Title: Polar metabolites in blood plasma from people with Down syndrome, negative-ion LC-MS

EDTA plasma was collected from people with trisomy 21 (Down syndrome), the condition caused by an extra copy of chromosome 21, as part of a large cohort study. Polar metabolites were extracted with cold organic solvent and measured by reversed-phase LC-MS in negative ion mode.

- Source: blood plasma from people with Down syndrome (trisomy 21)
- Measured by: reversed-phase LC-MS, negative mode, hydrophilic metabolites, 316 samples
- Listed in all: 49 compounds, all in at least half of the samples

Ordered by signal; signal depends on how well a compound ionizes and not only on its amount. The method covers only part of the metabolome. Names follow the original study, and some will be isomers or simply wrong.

- Lactic acid
- Glucose
- Citric acid
- Phosphate
- Myristic acid
- UDP
- Pyruvic acid
- 5,6-Dihydrothymine
- Aspartic acid
- IDP
- Thymidine
- Malic acid
- Dehydroascorbic acid
- Pelargonic acid
- Caproic acid
- Mannitol
- FA 20:4
- Rhamnose
- Lauric acid
- Capric acid
- Arabinose or Ribose
- Succinic acid
- 2-Oxoglutaric acid
- Caprylic acid
- Heptanoic acid
- Fumaric acid
- Ascorbic acid
- Adenine
- UMP
- gamma-Glutamylglutamine
- Dihomo-gamma-linolenic acid
- 2-Oxoglutaramic acid
- N-Acetylneuraminic acid
- 4-Pyridoxic acid
- Hexose phosphate
- S-Adenosylhomocysteine
- FA 14:1
- Arabitol
- Quinolinic acid
- Docosapentaenoic acid
- Maltose
- EPA
- 6-Phosphogluconolactone
- Oxaloacetic acid
- Pyrophosphate
- Pyridoxamine 5'-phosphate
- Glycerol 3-phosphate
- 5'-Phosphoribosyl-N-formylglycinamide
- Pyridoxal

The strongest signals come from lactate, glucose, citrate and phosphate, followed by pyruvate, aspartate and short- and medium-chain fatty acids. Peak areas in negative mode depend heavily on how well each compound ionizes, so they rank signal rather than concentration across different metabolites.